4-hydroxy-2-oxoglutarate aldolase, mitochondrial (zgc:77082) in Danio rerio [Q6NY77]

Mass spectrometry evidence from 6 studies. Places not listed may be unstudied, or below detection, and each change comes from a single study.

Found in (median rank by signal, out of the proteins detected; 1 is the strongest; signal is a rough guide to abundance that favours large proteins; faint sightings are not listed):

  liver — no. 450 of 5200 (1 study)
  gut — no. 300 of 480 (1 study)
  larval trunk — no. 1200 of 5700 (1 study)
  sperm — no. 1500 of 4700 (1 study)
  larva — no. 2800 of 6000 (1 study)
  embryo — no. 4400 of 7700 (1 study)